Phenylalanine–tyrosine pathway metabolites in 24-hour urine from adults with alkaptonuria (positive ion mode)

In alkaptonuria, a missing homogentisate 1,2-dioxygenase lets homogentisic acid accumulate. The drug nitisinone inhibits the enzyme one step earlier, 4-hydroxyphenylpyruvate dioxygenase, and so causes tyrosine and its precursors to rise. Acid-preserved 24-hour urine from trial patients on daily nitisinone or on no treatment, collected at baseline and after two and four years, was analysed by liquid chromatography–mass spectrometry. The data were searched specifically for phenylalanine–tyrosine metabolites and their predicted biotransformation products.

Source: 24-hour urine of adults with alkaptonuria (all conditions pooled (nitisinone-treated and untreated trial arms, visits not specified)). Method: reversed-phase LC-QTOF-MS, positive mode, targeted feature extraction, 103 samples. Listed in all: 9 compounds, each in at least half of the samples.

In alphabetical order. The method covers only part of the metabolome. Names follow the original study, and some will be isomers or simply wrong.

Homogentisic acid glucuronide
Hydroxyphenylpyruvic acid hydrate
Phenylacetamide
Phenylacetylglutamine
Phenylalanine
Phenylalanine hydrate
Phenylpyruvic acid
Tyramine
Tyrosine glucuronide

The compounds come from a targeted search of one pathway, so the list is far from a full urine metabolome. It covers phenylalanine and its side products that are known to rise in phenylketonuria, such as phenylpyruvic acid, phenylacetamide and phenylacetylglutamine. It also includes glucuronide conjugates of tyrosine and homogentisic acid and the amine tyramine. Treated and untreated patients and all three visits are combined here.